== Homo sapiens Ubiquitin carboxyl-terminal hydrolase 22 (USP22) (entries 1 to 175 of 351) ==

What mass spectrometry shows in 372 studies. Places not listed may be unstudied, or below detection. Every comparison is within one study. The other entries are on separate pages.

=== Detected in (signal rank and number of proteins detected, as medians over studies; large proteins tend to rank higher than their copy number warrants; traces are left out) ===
MAST109 cells | rank 1400 of 8700 (1 study)
Mast97 cells | rank 1500 of 8700 (1 study)
MFM223 and MDA-MB-231 cells | rank 1500 of 6900 (1 study)
IMR-32 cells | rank 1200 of 3200 (1 study)
OV81.2 cells | rank 1900 of 7200 (1 study)
LUHMES cells | rank 1600 of 4700 (2 studies, 1100 to 2100)
melanoma cells | rank 2100 of 7400 (1 study)
KCNR cells | rank 2300 of 8700 (1 study)
BxPC-3 cells | rank 1400 of 3400 (2 studies, 1400 to 1500)
LS174T cells | rank 1900 of 6000 (1 study)
SEM cells | rank 2300 of 8100 (1 study)
SCaBER cells | rank 1900 of 5400 (1 study)
LP-1 cells | rank 2300 of 8100 (1 study)
KM12L4a cells | rank 2000 of 5600 (1 study)
OPM-2 cells | rank 2500 of 8100 (1 study)
HaCaT cells (Homo sapiens with Human alphaherpesvirus 1) | rank 2100 of 5800 (1 study)
Merkel cell carcinoma xenograft tumor (Homo sapiens with Mus musculus) | rank 2900 of 11000 (1 study)
293T cells (Homo sapiens with Severe acute respiratory syndrome coronavirus 2) | rank 2500 of 7600 (1 study)
A375R cells | rank 2100 of 5600 (1 study)
cancer cell lines | rank 2400 of 7300 (1 study)
293T cells | rank 2500 of 7600 (1 study)
DLD-1 cells | rank 2400 of 6600 (5 studies, 1500 to 4900)
UM-UC-3 cells | rank 2100 of 5200 (1 study)
embryoid bodies | rank 2500 of 7200 (1 study)
HMC3 cells | rank 2700 of 8200 (1 study)
SW620 cells | rank 2600 of 6700 (4 studies, 2200 to 3800)
Ramos cells | rank 2400 of 5500 (4 studies, 2000 to 2700)
HAP1 cells | rank 2700 of 7200 (8 studies, middle half 2200 to 4100)
D283 Med cells | rank 3200 of 9600 (1 study)
cortical organoids | rank 2300 of 4900 (3 studies, 2100 to 2800)
neurons | rank 2500 of 5800 (1 study)
SK-MEL-2 cells | rank 2700 of 6600 (1 study)
WaGa cells (Homo sapiens with Merkel cell polyomavirus) | rank 2200 of 4200 (1 study)
SK-MEL-239 cells | rank 2300 of 4700 (1 study)
induced pluripotent stem cells | rank 3000 of 7800 (10 studies, middle half 2600 to 4400)
Huh7 cells (Homo sapiens with Severe acute respiratory syndrome coronavirus 2) | rank 3000 of 7600 (1 study)
NCI-H1975 cells | rank 3100 of 7900 (1 study)
RS4;11 cells | rank 2600 of 5800 (1 study)
SW480 cells | rank 3100 of 7900 (5 studies, 1000 to 4000)
Caco-2 cells | rank 2700 of 5700 (4 studies, 350 to 4200)
T-ALL cells | rank 3100 of 7500 (1 study)
trophectoderm-like cells | rank 3300 of 8600 (1 study)
OCI cells | rank 1800 of 2600 (1 study)
double-positive cells | rank 2700 of 5800 (1 study)
pancreatic cancer cells | rank 3000 of 7000 (2 studies, 1200 to 4900)
HEK293T cells | rank 2900 of 6300 (26 studies, middle half 2500 to 3500)
neural progenitor cells | rank 3100 of 7300 (3 studies, 3000 to 3800)
NT2-D1 cells | rank 2500 of 4800 (1 study)
hESC-derived organoids | rank 3100 of 7200 (1 study)
NLF cells | rank 2200 of 3600 (1 study)
OVCAR-3 cells | rank 3400 of 8700 (2 studies, 2500 to 4300)
DU145 cells | rank 2900 of 6000 (1 study)
iPSC-derived neurons | rank 3200 of 7500 (4 studies, 2200 to 4100)
lymphoma cell lines | rank 3500 of 9100 (1 study)
A375 cells | rank 3100 of 7100 (6 studies, 2100 to 5200)
Jurkat cells | rank 3000 of 6500 (13 studies, middle half 2400 to 3600)
QBI-293 cells | rank 3100 of 7000 (1 study)
iPSC-derived neuronal cells | rank 3300 of 7600 (1 study)
HT-1080 cells | rank 3500 of 8900 (1 study)
colorectal cancer organoids | rank 3000 of 6300 (2 studies, 2200 to 3900)
SH-SY5Y cells | rank 3300 of 7500 (10 studies, middle half 2500 to 4300)
OV231 cells | rank 3200 of 7200 (1 study)
glioblastoma cells | rank 2800 of 5400 (2 studies, 1700 to 4000)
SK-MEL-147 cells | rank 3400 of 8000 (1 study)
U-937 cells | rank 3100 of 6500 (2 studies, 3000 to 3300)
medulloblastoma | rank 3500 of 8200 (1 study)
PLB-985 cells | rank 3000 of 5900 (1 study)
IMR-90 cells | rank 3400 of 7500 (1 study)
KM12 cells | rank 3200 of 6700 (1 study)
induced neurons | rank 3400 of 7600 (3 studies, 3000 to 5900)
C-28/I2 cells | rank 2400 of 3800 (1 study)
medulloblastoma tumor | rank 3500 of 8300 (1 study)
HCCLM3 cells | rank 3000 of 5800 (1 study)
cervical squamous cell carcinoma cells | rank 3200 of 6300 (1 study)
NB4 cells | rank 3100 of 6000 (1 study)
A549-ACE2 cells | rank 2900 of 5400 (2 studies, 2100 to 3800)
Calu-3 cells | rank 3400 of 7400 (1 study)
EOL-1 cells | rank 3100 of 5900 (1 study)
KBM-7 cells | rank 3500 of 7500 (1 study)
OCI-AML3 cells | rank 2900 of 5200 (2 studies, 2500 to 3300)
neural stem cells | rank 3700 of 8400 (2 studies, 3000 to 4500)
NBL-S cells | rank 2500 of 3900 (1 study)
LPS141 cells | rank 3700 of 8200 (1 study)
GSC456 glioblastoma stem cells | rank 3400 of 7000 (1 study)
BLM cells | rank 3600 of 7700 (1 study)
A549-ACE2 cells (Homo sapiens with Severe acute respiratory syndrome coronavirus 2) | rank 3000 of 5400 (2 studies, 2300 to 3800)
BE(2)-C cells | rank 3000 of 5400 (2 studies, 1800 to 4300)
ARPE-19 cells | rank 3800 of 8300 (1 study)
HK-2 cells (Homo sapiens with Severe acute respiratory syndrome coronavirus 2) | rank 2700 of 4300 (1 study)
A673 cells | rank 3300 of 6300 (1 study)
OECM-1 cells | rank 3400 of 6700 (1 study)
SK-N-BE(2) cells | rank 3100 of 5600 (1 study)
PeTa cells | rank 2500 of 3700 (1 study)
NALM-6 cells | rank 3800 of 8100 (1 study)
HEK293 cells | rank 3600 of 7100 (27 studies, middle half 3000 to 4200)
HL-60 cells | rank 3200 of 5700 (3 studies, 2900 to 3700)
Caco-2 cells (Homo sapiens with Severe acute respiratory syndrome coronavirus 2) | rank 3000 of 5100 (4 studies, 2500 to 3600)
MDA-MB-231 cells | rank 3600 of 7000 (6 studies, 2900 to 4900)
stem cell-derived cerebral organoids | rank 3200 of 5600 (1 study)
cerebral organoids | rank 3700 of 7200 (4 studies, 3100 to 5300)
SUM159PT cells | rank 3400 of 6400 (2 studies, 2900 to 4000)
HT-29 cells | rank 3800 of 7500 (3 studies, 1200 to 3800)
NCI-H2030 cells | rank 3500 of 6500 (2 studies, 2800 to 4200)
HUVEC-CS cells | rank 3400 of 5900 (1 study)
MelJuSo cells | rank 3600 of 6700 (1 study)
U2OS cells | rank 3700 of 7000 (10 studies, middle half 2900 to 4100)
Calu-3 cells (Homo sapiens with Severe acute respiratory syndrome coronavirus 2) | rank 3800 of 7400 (1 study)
MKL-1 cells (Homo sapiens with Merkel cell polyomavirus) | rank 2700 of 3900 (1 study)
NCI-H660 cells | rank 4300 of 9500 (1 study)
embryonic stem cells | rank 4300 of 9300 (2 studies, 3100 to 5400)
NB1 cells | rank 4000 of 8300 (2 studies, 3000 to 5100)
SKM-1 cells | rank 3400 of 6000 (1 study)
OCI-Ly1 cells | rank 3900 of 7900 (1 study)
SK-N-BE(2) cells (Homo sapiens with Human alphaherpesvirus 3) | rank 3300 of 5600 (1 study)
UT-7 cells | rank 3400 of 5900 (1 study)
A549-hACE2 cells (Homo sapiens with Severe acute respiratory syndrome coronavirus 2) | rank 3700 of 6700 (1 study)
BT-474 cells | rank 4000 of 8000 (2 studies, 3200 to 4800)
cultured cancer cells | rank 4100 of 8300 (1 study)
SET-2 cells | rank 3500 of 5900 (1 study)
A549-hACE2 cells | rank 3700 of 6700 (1 study)
LNCaP AI cells | rank 3700 of 6700 (1 study)
SIG-M5 cells | rank 3500 of 5800 (1 study)
PEO1 cells | rank 3600 of 6300 (1 study)
LM2 cells | rank 3900 of 7400 (1 study)
ML-2 cells | rank 3500 of 5800 (1 study)
SaOS-2 cells | rank 3800 of 7000 (1 study)
A549 cells (Homo sapiens with Influenza B virus) | rank 3400 of 5300 (1 study)
T2 cells | rank 3200 of 4700 (1 study)
RKO cells | rank 3900 of 7000 (5 studies, 1300 to 4700)
KM12C cells | rank 3800 of 6800 (1 study)
BT-20 cells | rank 4200 of 8100 (1 study)
VCaP cells | rank 3700 of 6300 (2 studies, 3500 to 3900)
A549 cells (Homo sapiens with Human adenovirus C serotype 5) | rank 3500 of 5600 (1 study)
MIA PaCa-2 cells | rank 3900 of 6800 (5 studies, 3000 to 4100)
iPSC-derived cardiac cells | rank 3900 of 6800 (1 study)
HepG2 cells | rank 4300 of 8200 (3 studies, 3800 to 6200)
GP2d cells | rank 3900 of 6700 (1 study)
HEL cells | rank 3500 of 5500 (1 study)
K029A cells | rank 3800 of 6300 (1 study)
Ishikawa cells | rank 4000 of 6800 (1 study)
osteosarcoma cells | rank 4000 of 7100 (1 study)
LNCaP cells | rank 3900 of 6700 (3 studies, 3600 to 4100)
THP-1 cells | rank 3800 of 6100 (4 studies, 3300 to 4700)
K562 cells | rank 4000 of 6900 (12 studies, middle half 3600 to 4200)
RCC4 cells | rank 3900 of 6300 (1 study)
giant cell tumor of bone cells | rank 4100 of 7000 (1 study)
foreskin fibroblasts | rank 4200 of 7200 (1 study)
EBC-1 cells | rank 4100 of 7100 (1 study)
MM6 cells | rank 3800 of 5900 (1 study)
A2780 cells | rank 4300 of 7600 (2 studies, 4100 to 4500)
HCT116 cells | rank 4300 of 7600 (10 studies, middle half 3400 to 4500)
placenta barrier model | rank 4200 of 7200 (1 study)
MOLT-4 cells | rank 3500 of 5000 (1 study)
MEL202 R625G-DEG cells | rank 4400 of 7900 (1 study)
DAOY cells | rank 3800 of 5900 (2 studies, 3300 to 4300)
iPSC-derived cardiomyocytes | rank 4600 of 8600 (2 studies, 2400 to 6800)
A549 cells (Homo sapiens with Severe acute respiratory syndrome coronavirus 2) | rank 3900 of 6000 (2 studies, 3000 to 4700)
A549-ACE2 cells (Homo sapiens with Severe acute respiratory syndrome-related coronavirus) | rank 3800 of 5700 (1 study)
fibroblasts | rank 4200 of 7200 (2 studies, 3900 to 4500)
NCI-H1568 cells | rank 4200 of 7200 (1 study)
MCF7 cells | rank 4500 of 8000 (7 studies, 3100 to 5900)
prostate cancer cells | rank 4900 of 9600 (1 study)
HEK293 Flp-In cells | rank 4600 of 8400 (1 study)
SU.86.86 cells | rank 4500 of 7900 (1 study)
telencephalic organoids | rank 3900 of 5900 (1 study)
1321N1 cells | rank 5200 of 11000 (1 study)
A549 cells | rank 4300 of 7400 (15 studies, middle half 4100 to 4800)
T-REx-293 cells | rank 4800 of 8900 (1 study)
KM12SM cells | rank 4100 of 6700 (1 study)
Flp-In 293 cells | rank 4400 of 7700 (1 study)
AC16 cells | rank 4100 of 6500 (2 studies, 3800 to 4400)
JeKo-1 cells | rank 3800 of 5500 (1 study)
JJN-3 cells | rank 4700 of 8400 (1 study)
MV4-11 cells | rank 4500 of 7700 (2 studies, 3600 to 5400)
Ewing sarcoma cells | rank 4400 of 7300 (1 study)